== XP_020938562 (reticulon-3) in Sus scrofa ==

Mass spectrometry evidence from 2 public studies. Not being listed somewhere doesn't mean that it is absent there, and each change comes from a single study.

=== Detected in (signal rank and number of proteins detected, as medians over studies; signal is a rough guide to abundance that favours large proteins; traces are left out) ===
• adenohypophysis | no. 940 of 2600 (1 study)
• liver | no. 990 of 1500 (1 study)

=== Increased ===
• liver of two-year-old female pigs | MIDY (mutant INS gene induced diabetes) vs wild type | 1.8-fold (n=4)